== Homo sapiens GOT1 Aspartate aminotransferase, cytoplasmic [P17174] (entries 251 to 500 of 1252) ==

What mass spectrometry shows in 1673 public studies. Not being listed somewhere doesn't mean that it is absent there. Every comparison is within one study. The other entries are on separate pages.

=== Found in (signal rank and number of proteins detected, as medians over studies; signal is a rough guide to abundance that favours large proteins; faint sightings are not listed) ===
- mammary xenograft tumor (Homo sapiens with Mus musculus): rank 680 of 8100 (1 study)
- SW480 cells: rank 610 of 6500 (9 studies, middle half 560 to 720)
- DLD-1 cells: rank 490 of 4200 (8 studies, middle half 430 to 520)
- NCI-H660 cells: rank 740 of 9500 (1 study)
- OE33 cells: rank 510 of 4600 (2 studies, 450 to 580)
- Ramos cells: rank 510 of 4500 (5 studies, 450 to 580)
- SK-N-BE(2)-C cells: rank 520 of 4700 (1 study)
- HAP1 cells: rank 640 of 7000 (12 studies, middle half 540 to 720)
- SQ20B cells: rank 440 of 3200 (1 study)
- lymph node perfusate: rank 300 of 1500 (1 study)
- BT-474 cells: rank 590 of 5800 (4 studies, 180 to 750)
- osteosarcoma cells: rank 650 of 7100 (1 study)
- JSQ-3 cells: rank 440 of 3300 (1 study)
- intestine: rank 380 of 2400 (2 studies, 220 to 540)
- HEK293 Flp-In cells: rank 710 of 8400 (1 study)
- Huh1 cells: rank 600 of 5900 (2 studies, 510 to 680)
- LPS141 cells: rank 640 of 6600 (1 study)
- pelvis bone marrow: rank 580 of 5500 (1 study)
- low-grade serous ovarian cancer cells: rank 460 of 3400 (1 study)
- olfactory neuroepithelial cells: rank 430 of 2900 (1 study)
- N/TERT keratinocytes: rank 550 of 4700 (1 study)
- HaCaT cells (Homo sapiens with Human alphaherpesvirus 1): rank 610 of 5800 (1 study)
- LNCaP-abl cells: rank 350 of 1900 (1 study)
- articular chondrocytes: rank 680 of 7200 (1 study)
- melanoma: rank 690 of 7300 (3 studies, 640 to 1100)
- PC-3 cells: rank 610 of 5800 (10 studies, middle half 530 to 830)
- HEL cells: rank 600 of 5500 (1 study)
- lentoid bodies: rank 760 of 8700 (1 study)
- MCF7-TR cells: rank 290 of 1300 (1 study)
- RD cells (Homo sapiens with Enterovirus A71): rank 410 of 2600 (1 study)
- pluripotent stem cell-derived neurons: rank 520 of 4100 (1 study)
- SK-MEL-239 cells: rank 560 of 4700 (1 study)
- T-REx-293 cells: rank 690 of 7100 (2 studies, 530 to 840)
- DU145 cells: rank 650 of 6200 (2 studies, 560 to 730)
- NIH:OVCAR-3 cells: rank 580 of 4900 (1 study)
- BT40 cells: rank 560 of 4600 (1 study)
- SW48 cells: rank 480 of 3400 (1 study)
- Hs68 cells: rank 280 of 1200 (1 study)
- NB4 cells: rank 580 of 4900 (2 studies, 200 to 960)
- upper respiratory tract swabs (Homo sapiens with Severe acute respiratory syndrome coronavirus 2): rank 290 of 1200 (1 study)
- SUM159PT cells: rank 620 of 5600 (6 studies, 430 to 1200)
- microglia: rank 710 of 7200 (1 study)
- ascending colon: rank 400 of 2300 (1 study)
- gastric cancer cell lines: rank 730 of 7500 (1 study)
- nasal secretions: rank 310 of 1400 (1 study)
- luminal progenitor cells: rank 640 of 5800 (1 study)
- H1792 cells: rank 450 of 2900 (1 study)
- glomerulus: rank 340 of 1600 (6 studies, 120 to 790)
- adrenal medulla: rank 420 of 2400 (1 study)
- HEK293T cells: rank 590 of 4900 (49 studies, middle half 490 to 860)
- MIA PaCa-2 cells: rank 600 of 5100 (13 studies, middle half 500 to 740)
- organotypic epidermis: rank 690 of 6700 (1 study)
- H1688 cells: rank 400 of 2200 (1 study)
- trigeminal ganglion: rank 410 of 2300 (1 study)
- cancer-associated fibroblasts: rank 700 of 6700 (2 studies, 500 to 900)
- NCI-H1650 cells: rank 500 of 3300 (1 study)
- 293T cells (Homo sapiens with Severe acute respiratory syndrome coronavirus 2): rank 750 of 7600 (1 study)
- A549-ACE2 cells (Homo sapiens with Severe acute respiratory syndrome coronavirus 2): rank 650 of 5700 (3 studies, 350 to 1000)
- RMG-1 cells: rank 430 of 2500 (1 study)
- HEK293A cells: rank 570 of 4400 (1 study)
- triple-negative breast cancer cells: rank 410 of 2300 (1 study)
- SNU-423 cells: rank 700 of 6600 (1 study)
- UPMM2 cells: rank 480 of 3000 (1 study)
- SCC61 cells: rank 500 of 3300 (1 study)
- epithelial cells: rank 470 of 2900 (1 study)
- ERα-CALUX cells: rank 600 of 4700 (1 study)
- iPSC-derived astrocytes (Homo sapiens with JC polyomavirus): rank 760 of 7600 (1 study)
- UMRC-2 cells: rank 430 of 2400 (1 study)
- 293T cells: rank 640 of 5400 (2 studies, 520 to 760)
- MelJuSo cells: rank 630 of 5000 (2 studies, 500 to 750)
- SNU-387 cells: rank 700 of 6300 (2 studies, 480 to 920)
- A549-ACE2 cells: rank 670 of 5700 (3 studies, 390 to 1000)
- OVCAR-8 cells: rank 690 of 6000 (3 studies, 560 to 1300)
- ChiPS4 cells: rank 550 of 3900 (1 study)
- HFFF2 cells (Homo sapiens with Human betaherpesvirus 5): rank 740 of 6800 (1 study)
- liver metastasis: rank 750 of 7000 (1 study)
- pancreatic duct-like organoids: rank 640 of 5200 (2 studies, 580 to 710)
- glioblastoma tumor: rank 500 of 3100 (1 study)
- bladder cancer cell lines: rank 630 of 4900 (1 study)
- H1975 cells: rank 490 of 3000 (1 study)
- stratum corneum: rank 540 of 3500 (1 study)
- induced pluripotent stem cells: rank 750 of 7000 (20 studies, middle half 550 to 890)
- MDA-MB-231 cells: rank 580 of 4100 (40 studies, middle half 460 to 800)
- patient-derived glioblastoma cells: rank 580 of 4100 (1 study)
- MKL-1 cells (Homo sapiens with Merkel cell polyomavirus): rank 570 of 3900 (1 study)
- esophagus: rank 480 of 2800 (6 studies, 46 to 960)
- renal proximal tubular epithelial cells: rank 790 of 7500 (1 study)
- SK-N-BE(2) cells: rank 740 of 6600 (2 studies, 370 to 1100)
- OECM-1 cells: rank 740 of 6700 (1 study)
- AC16 cells: rank 730 of 6500 (2 studies, 700 to 770)
- honeycomb cyst airway: rank 540 of 3500 (1 study)
- CFPAC-1 cells: rank 430 of 2200 (2 studies, 390 to 470)
- NCI-H2030 cells: rank 690 of 5600 (2 studies, 650 to 720)
- ileum: rank 540 of 3500 (1 study)
- RERF-LC-KJ cells: rank 520 of 3300 (1 study)
- iris: rank 480 of 2800 (1 study)
- medial ganglionic eminence: rank 250 of 760 (1 study)
- AsPC-1 cells: rank 580 of 4000 (3 studies, 310 to 650)
- stem cell-derived islets: rank 630 of 4700 (1 study)
- T-ALL cells: rank 800 of 7500 (1 study)
- MCF7 and T47D cells: rank 790 of 7400 (1 study)
- U251 cells: rank 680 of 5400 (3 studies, 460 to 950)
- UPMM3 cells: rank 520 of 3200 (1 study)
- lung airway cells: rank 360 of 1500 (1 study)
- NB1 cells: rank 850 of 8300 (2 studies, 820 to 880)
- renal proximal tubular epithelial cells (Homo sapiens with BK polyomavirus): rank 800 of 7500 (1 study)
- ovarian tumor: rank 800 of 7300 (3 studies, 610 to 940)
- limbal epithelial stem cells: rank 600 of 4100 (1 study)
- Merkel cell carcinoma xenograft tumor (Homo sapiens with Mus musculus): rank 970 of 11000 (1 study)
- coronary artery smooth muscle cells: rank 570 of 3600 (2 studies, 550 to 580)
- surgical drain fluid: rank 390 of 1700 (1 study)
- NCM460 cells: rank 350 of 1300 (1 study)
- Caco-2 cells (Homo sapiens with Severe acute respiratory syndrome coronavirus 2): rank 670 of 5100 (4 studies, 260 to 750)
- A549 cells (Homo sapiens with Influenza B virus): rank 690 of 5300 (1 study)
- vertebral bone marrow: rank 260 of 760 (1 study)
- 2102Ep cells: rank 540 of 3200 (1 study)
- BJ fibroblasts: rank 480 of 2500 (1 study)
- differentiated neurons: rank 540 of 3200 (1 study)
- iPSC-derived neural cells: rank 870 of 8300 (1 study)
- MCF-7 cells: rank 620 of 4200 (34 studies, middle half 480 to 860)
- neuroepithelial stem cells: rank 540 of 3200 (1 study)
- A549 cells: rank 750 of 6200 (32 studies, middle half 590 to 940)
- NCH82 cells: rank 490 of 2600 (1 study)
- HaCaT cells: rank 460 of 2300 (10 studies, middle half 420 to 720)
- MKN cells: rank 450 of 2200 (1 study)
- pluripotent stem cells: rank 720 of 5600 (1 study)
- pelvis: rank 710 of 5400 (1 study)
- EGI-1 cells: rank 730 of 5800 (1 study)
- MCF10A cells: rank 560 of 3400 (11 studies, middle half 420 to 750)
- SKM-1 cells: rank 750 of 6000 (1 study)
- HEK293 cells: rank 710 of 5400 (53 studies, middle half 520 to 840)
- pancreatic ductal adenocarcinoma cells: rank 370 of 1400 (1 study)
- mitral valve: rank 530 of 3000 (1 study)
- prostate tumor xenograft: rank 380 of 1500 (1 study)
- SD-1 cells: rank 740 of 5700 (1 study)
- C1R cells: rank 460 of 2200 (1 study)
- endometrial organoids: rank 320 of 1100 (1 study)
- iPSC-derived neuronal cells: rank 850 of 7600 (1 study)
- ECRF24 cells: rank 560 of 3300 (1 study)
- WPMY-1 cells: rank 540 of 3100 (1 study)
- osteoblasts: rank 830 of 7100 (1 study)
- A673 cells: rank 760 of 5900 (2 studies, 520 to 990)
- bone marrow stromal cells: rank 520 of 2800 (2 studies, 420 to 630)
- MDA-MB-231-LM2 cells: rank 740 of 5600 (1 study)
- Huh7 cells (Homo sapiens with Severe acute respiratory syndrome coronavirus 2): rank 760 of 5900 (2 studies, 720 to 790)
- lateral ganglionic eminence: rank 280 of 770 (1 study)
- Flp-In 293 cells: rank 870 of 7700 (1 study)
- RD cells: rank 880 of 7700 (2 studies, 760 to 1000)
- saliva: rank 280 of 780 (10 studies, middle half 210 to 340)
- SK-BR-3 cells: rank 750 of 5600 (3 studies, 690 to 1500)
- brainstem organoids: rank 550 of 3000 (1 study)
- A549 cells (Homo sapiens with Influenza A virus): rank 840 of 7100 (4 studies, 550 to 2700)
- pancreatic stellate cells: rank 530 of 2800 (2 studies, 270 to 780)
- HGEK-16 gingival keratinocytes (Homo sapiens with Aggregatibacter actinomycetemcomitans): rank 580 of 3300 (1 study)
- pancreatic neuroendocrine neoplasm: rank 840 of 7000 (1 study)
- A375 cells: rank 750 of 5600 (16 studies, middle half 590 to 820)
- BE(2)-C cells: rank 740 of 5400 (2 studies, 730 to 750)
- MEG-01 cells: rank 860 of 7300 (2 studies, 720 to 1000)
- HUVEC-CS cells: rank 780 of 5900 (1 study)
- stem cell-derived cerebral organoids: rank 760 of 5600 (1 study)
- SK-MEL-147 cells: rank 910 of 8000 (1 study)
- bone marrow reticulocytes: rank 420 of 1700 (1 study)
- kidney tubular epithelial cells: rank 980 of 9200 (1 study)
- granulosa cells: rank 650 of 4000 (4 studies, 560 to 1100)
- OMM2.5 cells: rank 590 of 3400 (1 study)
- BLM cells: rank 910 of 7700 (1 study)
- glioblastoma: rank 620 of 3600 (7 studies, 180 to 1000)
- mesangial cells: rank 860 of 6800 (1 study)
- SCC13 cells: rank 680 of 4400 (1 study)
- SaOS-2 cells: rank 760 of 5400 (2 studies, 510 to 1000)
- urothelial cells (Homo sapiens with BK polyomavirus): rank 900 of 7500 (1 study)
- urothelial cells: rank 900 of 7500 (1 study)
- kidney cortex: rank 580 of 3100 (3 studies, 130 to 650)
- glomeruli: rank 450 of 1900 (3 studies, 440 to 500)
- IMR-90 cells: rank 910 of 7500 (1 study)
- dorsal subventricular zone: rank 290 of 770 (1 study)
- A549 cells (Homo sapiens with Severe acute respiratory syndrome coronavirus 2): rank 680 of 4100 (4 studies, 320 to 1400)
- terminal ileum: rank 410 of 1500 (1 study)
- Calu-3 cells (Homo sapiens with Severe acute respiratory syndrome coronavirus 2): rank 920 of 7400 (4 studies, 570 to 1100)
- keratinocytes: rank 680 of 4100 (6 studies, 440 to 1200)
- pancreatic ductal adenocarcinoma xenograft (Homo sapiens with Mus musculus): rank 570 of 2800 (1 study)
- intrahepatic cholangiocarcinoma cell lines: rank 550 of 2700 (1 study)
- hepatocyte-like cells: rank 610 of 3300 (1 study)
- Tig120 fibroblasts: rank 630 of 3500 (1 study)
- A-498 cells: rank 790 of 5300 (2 studies, 630 to 940)
- embryonic stem cells: rank 910 of 7100 (6 studies, 430 to 1100)
- iPSC-derived macrophages: rank 730 of 4500 (4 studies, 680 to 970)
- HGEK-16 gingival keratinocytes (Homo sapiens with Aggregatibacter aphrophilus): rank 620 of 3300 (1 study)
- Hep3B2.1-7 cells: rank 880 of 6600 (1 study)
- PANC-1 and stellate cell co-culture: rank 510 of 2200 (1 study)
- cerebral thrombus: rank 250 of 530 (1 study)
- prostate: rank 550 of 2500 (3 studies, 460 to 730)
- cortical neurons: rank 510 of 2200 (1 study)
- LUHMES cells: rank 750 of 4700 (2 studies, 580 to 920)
- skin fibroblasts: rank 700 of 4100 (9 studies, middle half 640 to 940)
- RS4;11 cells: rank 840 of 5800 (1 study)
- LOUCY cells: rank 660 of 3600 (1 study)
- H9 embryonic stem cells: rank 740 of 4600 (1 study)
- bone marrow mesenchymal stem cells: rank 700 of 4000 (3 studies, 660 to 730)
- myoblasts (Homo sapiens with Zika virus): rank 630 of 3300 (1 study)
- astrocytes: rank 700 of 4000 (3 studies, 230 to 2100)
- epidermis of skin equivalent: rank 670 of 3700 (1 study)
- Capan-2 cells: rank 540 of 2400 (3 studies, 500 to 860)
- retinal pigment epithelium: rank 940 of 7100 (1 study)
- pancreas: rank 670 of 3600 (6 studies, 280 to 720)
- nasal epithelium ALI culture: rank 730 of 4300 (1 study)
- U-87 MG cells: rank 800 of 5200 (4 studies, 150 to 1100)
- tumor pericytes: rank 840 of 5600 (1 study)
- Hs 766T cells: rank 550 of 2400 (2 studies, 530 to 570)
- HT-1080 cells: rank 800 of 5000 (5 studies, 380 to 1000)
- nasal epithelium ALI culture (Homo sapiens with Severe acute respiratory syndrome coronavirus 2): rank 740 of 4300 (1 study)
- Caki-1 cells: rank 530 of 2200 (3 studies, 87 to 590)
- air-liquid interface bronchial epithelial cultures (Homo sapiens with Rhinovirus C): rank 500 of 1900 (1 study)
- metastatic tumor: rank 520 of 2100 (1 study)
- colorectal adenoma: rank 820 of 5200 (2 studies, 790 to 840)
- iPSC-derived cardiac cells: rank 940 of 6800 (1 study)
- mesenchymal stem cells: rank 900 of 6300 (3 studies, 760 to 2500)
- SW620 cells: rank 810 of 5000 (6 studies, 550 to 990)
- iPSC-derived midbrain progenitor cells: rank 940 of 6700 (1 study)
- Jurkat cells: rank 860 of 5600 (19 studies, middle half 760 to 980)
- SK-MEL-2 cells: rank 930 of 6600 (1 study)
- CD4+ CAR-T cells: rank 820 of 5100 (1 study)
- iPSC-derived microglia: rank 800 of 4800 (4 studies, 490 to 1300)
- cultured adipocytes: rank 890 of 6000 (1 study)
- anus: rank 580 of 2600 (1 study)
- blood: rank 360 of 950 (3 studies, 100 to 770)
- HPAF-II cells: rank 600 of 2700 (3 studies, 370 to 810)
- iPS cells: rank 670 of 3400 (5 studies, 560 to 1100)
- CD8+ CAR-T cells: rank 920 of 6400 (1 study)
- CHP-212 cells: rank 510 of 1900 (1 study)
- CCRF-CEM cells: rank 700 of 3600 (1 study)
- SH-SY5Y cells: rank 980 of 7100 (16 studies, middle half 890 to 1100)
- IGROV1 cells: rank 840 of 5200 (1 study)
- vertebra bone marrow: rank 860 of 5400 (1 study)
- myoblasts: rank 600 of 2700 (2 studies, 590 to 620)
- HT-29 cells: rank 1000 of 7100 (6 studies, 580 to 2300)
- proximal colon: rank 470 of 1600 (1 study)
- drain fluid: rank 460 of 1500 (1 study)
- skin-derived mast cells: rank 760 of 4100 (1 study)
- Ewing sarcoma xenograft tumors (Homo sapiens with Mus musculus): rank 890 of 5600 (1 study)
- breast tumor: rank 720 of 3700 (8 studies, middle half 560 to 920)
- A549 cells (Homo sapiens with Simian adenovirus Y25 with Severe acute respiratory syndrome coronavirus 2): rank 950 of 6400 (1 study)
- skin: rank 590 of 2400 (12 studies, middle half 430 to 730)
- gingival crevicular fluid (Homo sapiens with microbial community): rank 590 of 2500 (1 study)
- JHOC-5 cells: rank 990 of 6900 (2 studies, 780 to 1200)
- Kasumi-1 cells: rank 800 of 4500 (3 studies, 350 to 1000)
- thyroid gland: rank 760 of 4000 (3 studies, 570 to 980)
- VM-Cub-1 cells: rank 590 of 2400 (1 study)
- epithelium overlying fibroblastic foci: rank 600 of 2500 (1 study)
- C-28/I2 cells: rank 740 of 3800 (1 study)